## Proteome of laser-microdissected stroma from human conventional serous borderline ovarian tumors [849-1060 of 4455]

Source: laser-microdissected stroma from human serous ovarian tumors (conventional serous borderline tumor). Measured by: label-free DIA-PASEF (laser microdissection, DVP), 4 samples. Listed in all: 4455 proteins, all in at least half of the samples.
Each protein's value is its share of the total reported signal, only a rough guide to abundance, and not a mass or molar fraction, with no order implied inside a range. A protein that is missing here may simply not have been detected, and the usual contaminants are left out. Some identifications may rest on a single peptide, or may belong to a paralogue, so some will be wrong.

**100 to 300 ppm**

| symbol | protein |
| --- | --- |
| AARS1 | Alanine--tRNA ligase, cytoplasmic |
| ABLIM1 | Actin-binding LIM protein 1 |
| ACAA2 | 3-ketoacyl-CoA thiolase, mitochondrial |
| ACADM | Medium-chain specific acyl-CoA dehydrogenase, mitochondrial |
| ACLY | ATP-citrate synthase |
| ACO1 | Cytoplasmic aconitate hydratase |
| ACO2 | Aconitate hydratase, mitochondrial |
| ACTG2 | Actin, gamma-enteric smooth muscle |
| AFM | Afamin |
| AGRN | Agrin |
| AKAP12 | A-kinase anchor protein 12 |
| AP1B1 | AP-1 complex subunit beta-1 |
| API5 | Apoptosis inhibitor 5 |
| ARF3/ARF1 | ADP-ribosylation factor 3 |
| ATIC | Bifunctional purine biosynthesis protein ATIC |
| ATP2C1 | Calcium-transporting ATPase type 2C member 1 |
| ATP5F1D | ATP synthase F(1) complex subunit delta, mitochondrial |
| ATP5F1E/ATP5F1EP2 | ATP synthase F(1) complex subunit epsilon, mitochondrial |
| ATP5ME | ATP synthase F(0) complex subunit e, mitochondrial |
| ATP5MF | ATP synthase F(0) complex subunit f, mitochondrial |
| BANF1 | Barrier-to-autointegration factor |
| BASP1 | Brain acid soluble protein 1 |
| BCLAF1 | Bcl-2-associated transcription factor 1 |
| BST2 | Bone marrow stromal antigen 2 |
| CAMP | Cathelicidin antimicrobial peptide |
| CAPZA1 | F-actin-capping protein subunit alpha-1 |
| CBX3 | Chromobox protein homolog 3 |
| CD1D | Antigen-presenting glycoprotein CD1d |
| CD44 | CD44 antigen |
| CD99 | CD99 antigen |
| CDC37 | Hsp90 co-chaperone Cdc37 |
| CFI | Complement factor I |
| CHMP2A | Charged multivesicular body protein 2a |
| CLIC4 | Chloride intracellular channel protein 4 |
| CMBL | Carboxymethylenebutenolidase homolog |
| CNN3 | Calponin-3 |
| CNP | 2',3'-cyclic-nucleotide 3'-phosphodiesterase |
| CNTN1 | Contactin-1 |
| COLEC11 | Collectin-11 |
| COLGALT1 | Procollagen galactosyltransferase 1 |
| COMT | Catechol O-methyltransferase |
| COX5A | Cytochrome c oxidase subunit 5A, mitochondrial |
| CPB2 | Carboxypeptidase B2 |
| CRYZ | Quinone oxidoreductase |
| CSTB | Cystatin-B |
| DDT | D-dopachrome decarboxylase |
| DDX3X | ATP-dependent RNA helicase DDX3X |
| DHRS7 | Dehydrogenase/reductase SDR family member 7 |
| DLD | Dihydrolipoyl dehydrogenase, mitochondrial |
| EFEMP1 | EGF-containing fibulin-like extracellular matrix protein 1 |
| EFHD2 | EF-hand domain-containing protein D2 |
| EHD1 | EH domain-containing protein 1 |
| EHD4 | EH domain-containing protein 4 |
| EIF3B | Eukaryotic translation initiation factor 3 subunit B |
| EIF3C | Eukaryotic translation initiation factor 3 subunit C |
| EIF3D | Eukaryotic translation initiation factor 3 subunit D |
| EIF3L | Eukaryotic translation initiation factor 3 subunit L |
| EML6 | Echinoderm microtubule-associated protein-like 6 |
| ERP29 | Endoplasmic reticulum resident protein 29 |
| ESD | S-formylglutathione hydrolase |
| ETFA | Electron transfer flavoprotein subunit alpha, mitochondrial |
| EWSR1 | RNA-binding protein EWS |
| FAM120A | Constitutive coactivator of PPAR-gamma-like protein 1 |
| FAN1 | Fanconi-associated nuclease 1 |
| FARP1 | FERM, ARHGEF and pleckstrin domain-containing protein 1 |
| FBLL1 | RNA 2'-O-methyltransferase FBLL1 |
| FKBP2 | Peptidyl-prolyl cis-trans isomerase FKBP2 |
| FLNB | Filamin-B |
| FUBP3 | Far upstream element-binding protein 3 |
| GATM | Glycine amidinotransferase, mitochondrial |
| GIMAP4 | GTPase IMAP family member 4 |
| GLG1 | Golgi apparatus protein 1 |
| GLS | Glutaminase kidney isoform, mitochondrial |
| GNAI3 | Guanine nucleotide-binding protein G(i) subunit alpha-3 |
| GPS1 | COP9 signalosome complex subunit 1 |
| GPX1 | Glutathione peroxidase 1 |
| GPX8 | Probable glutathione peroxidase 8 |
| GRHPR | Glyoxylate reductase/hydroxypyruvate reductase |
| HARS1 | Histidine--tRNA ligase, cytoplasmic |
| HLA-DRA | HLA class II histocompatibility antigen, DR alpha chain |
| HMGB2 | High mobility group protein B2 |
| HMGN4 | High mobility group nucleosome-binding domain-containing protein 4 |
| HNRNPAB | Heterogeneous nuclear ribonucleoprotein A/B |
| HNRNPH3 | Heterogeneous nuclear ribonucleoprotein H3 |
| HUWE1 | E3 ubiquitin-protein ligase HUWE1 |
| HYOU1 | Hypoxia up-regulated protein 1 |
| IGKV1-27 | Immunoglobulin kappa variable 1-27 |
| IGLV7-46 | Immunoglobulin lambda variable 7-46 |
| IVD | Isovaleryl-CoA dehydrogenase, mitochondrial |
| KRT7 | Keratin, type II cytoskeletal 7 |
| KTN1 | Kinectin |
| LAMA4 | Laminin subunit alpha-4 |
| LAMB1 | Laminin subunit beta-1 |
| LAMB2 | Laminin subunit beta-2 |
| LEMD2 | LEM domain-containing protein 2 |
| LGALS3BP | Galectin-3-binding protein |
| LGALS9 | Galectin-9 |
| LMF2 | Lipase maturation factor 2 |
| LRRC47 | Leucine-rich repeat-containing protein 47 |
| LSM6 | U6 snRNA-associated Sm-like protein LSm6 |
| LSM8 | U6 snRNA-associated Sm-like protein LSm8 |
| LTA4H | Leukotriene A-4 hydrolase |
| LXN | Latexin |
| LYPLA2 | Acyl-protein thioesterase 2 |
| MAGT1 | Dolichyl-diphosphooligosaccharide--protein glycosyltransferase subunit MAGT1 |
| MARCKSL1 | MARCKS-related protein |
| MCTS1 | Malignant T-cell-amplified sequence 1 |
| MIF | Macrophage migration inhibitory factor |
| MNDA | Myeloid cell nuclear differentiation antigen |
| MPST | 3-mercaptopyruvate sulfurtransferase |
| MTCH2 | Mitochondrial carrier homolog 2 |
| MTDH | Protein LYRIC |
| MTHFD1 | C-1-tetrahydrofolate synthase, cytoplasmic |
| MYLK | Myosin light chain kinase, smooth muscle |
| MYLK2 | Myosin light chain kinase 2, skeletal/cardiac muscle |
| NCAM1 | Neural cell adhesion molecule 1 |
| NDUFB11 | NADH dehydrogenase [ubiquinone] 1 beta subcomplex subunit 11, mitochondrial |
| NDUFB4 | NADH dehydrogenase [ubiquinone] 1 beta subcomplex subunit 4 |
| NEDD8 | Ubiquitin-like protein NEDD8 |
| NIPSNAP2 | Protein NipSnap homolog 2 |
| NUTF2 | Nuclear transport factor 2 |
| PCBD1 | Pterin-4-alpha-carbinolamine dehydratase |
| PCMT1 | Protein-L-isoaspartate(D-aspartate) O-methyltransferase |
| PCOLCE | Procollagen C-endopeptidase enhancer 1 |
| PDCD6 | Programmed cell death protein 6 |
| PDLIM1 | PDZ and LIM domain protein 1 |
| PEF1 | Peflin |
| PEPD | Xaa-Pro dipeptidase |
| PGM2 | Phosphopentomutase |
| PICALM | Phosphatidylinositol-binding clathrin assembly protein |
| PLOD1 | Procollagen-lysine,2-oxoglutarate 5-dioxygenase 1 |
| PPP1CB | Serine/threonine-protein phosphatase PP1-beta catalytic subunit |
| PPP1R12A | Protein phosphatase 1 regulatory subunit 12A |
| PRDX4 | Peroxiredoxin-4 |
| PRKAR1A | cAMP-dependent protein kinase type I-alpha regulatory subunit |
| PRKAR2A | cAMP-dependent protein kinase type II-alpha regulatory subunit |
| PSMA2 | Proteasome subunit alpha type-2 |
| PSMB3 | Proteasome subunit beta type-3 |
| PSMB7 | Proteasome subunit beta type-7 |
| PSMC2 | 26S proteasome regulatory subunit 7 |
| PSMC6 | 26S proteasome regulatory subunit 10B |
| PSMD12 | 26S proteasome non-ATPase regulatory subunit 12 |
| PSMD13 | 26S proteasome non-ATPase regulatory subunit 13 |
| PSMD7 | 26S proteasome non-ATPase regulatory subunit 7 |
| PSMD8 | 26S proteasome non-ATPase regulatory subunit 8 |
| PSPC1 | Paraspeckle component 1 |
| PTMS | Parathymosin |
| QKI | KH domain-containing RNA-binding protein QKI |
| QPRT | Nicotinate-nucleotide pyrophosphorylase [carboxylating] |
| RAB10 | Ras-related protein Rab-10 |
| RAB5B | Ras-related protein Rab-5B |
| RBM25 | RNA-binding protein 25 |
| RCC1 | Regulator of chromosome condensation |
| RCN3 | Reticulocalbin-3 |
| REEP5 | Receptor expression-enhancing protein 5 |
| RPL10 | Large ribosomal subunit protein uL16 |
| RPL37 | Large ribosomal subunit protein eL37 |
| RPS24 | Small ribosomal subunit protein eS24 |
| RRS1 | Ribosome biogenesis regulatory protein homolog |
| RSU1 | Ras suppressor protein 1 |
| RTRAF | RNA transcription, translation and transport factor protein |
| SAR1A | Small COPII coat GTPase SAR1A |
| SEC61B | Protein transport protein Sec61 subunit beta |
| SEPTIN8 | Septin-8 |
| SERPINA4 | Kallistatin |
| SERPINB1 | Leukocyte elastase inhibitor |
| SERPINF2 | Alpha-2-antiplasmin |
| SF1 | Splicing factor 1 |
| SF3A1 | Splicing factor 3A subunit 1 |
| SF3B1 | Splicing factor 3B subunit 1 |
| SF3B2 | Splicing factor 3B subunit 2 |
| SF3B3 | Splicing factor 3B subunit 3 |
| SFXN3 | Sideroflexin-3 |
| SGCD | Delta-sarcoglycan |
| SH3BGRL | Adapter SH3BGRL |
| SH3BGRL3 | SH3 domain-binding glutamic acid-rich-like protein 3 |
| SH3GL1 | Endophilin-A2 |
| SLC25A24 | Mitochondrial adenyl nucleotide antiporter SLC25A24 |
| SMC1A | Structural maintenance of chromosomes protein 1A |
| SNTB2 | Beta-2-syntrophin |
| SNX18 | Sorting nexin-18 |
| SORD | Sorbitol dehydrogenase |
| SRRM2 | Serine/arginine repetitive matrix protein 2 |
| SRRT | Serrate RNA effector molecule homolog |
| SRSF1 | Serine/arginine-rich splicing factor 1 |
| SSR4 | Translocon-associated protein subunit delta |
| ST13 | Hsc70-interacting protein |
| STT3B | Dolichyl-diphosphooligosaccharide--protein glycosyltransferase subunit STT3B |
| SYNPO | Synaptopodin |
| TAPBP | Tapasin |
| TBC1D15 | TBC1 domain family member 15 |
| TBCA | Tubulin-specific chaperone A |
| TCERG1 | Transcription elongation regulator 1 |
| TICAM2/TMED7 | TIR domain-containing adapter molecule 2 |
| TMA7 | Translation machinery-associated protein 7 |
| TMX1 | Thioredoxin-related transmembrane protein 1 |
| TNRC18 | Trinucleotide repeat-containing gene 18 protein |
| TOP1 | DNA topoisomerase 1 |
| TOR1AIP1 | Torsin-1A-interacting protein 1 |
| TPR | Nucleoprotein TPR |
| UBE2V1 | Ubiquitin-conjugating enzyme E2 variant 1 |
| USO1 | General vesicular transport factor p115 |
| VAMP3 | Vesicle-associated membrane protein 3 |
| VAMP5 | Vesicle-associated membrane protein 5 |
| VARS1 | Valine--tRNA ligase |
| VPS26A | Vacuolar protein sorting-associated protein 26A |
| VTA1 | Vacuolar protein sorting-associated protein VTA1 homolog |
| VWA8 | von Willebrand factor A domain-containing protein 8 |
| WASF2 | Actin-binding protein WASF2 |
| YWHAH | 14-3-3 protein eta |
| YWHAQ | 14-3-3 protein theta |
| ZNF207 | BUB3-interacting and GLEBS motif-containing protein ZNF207 |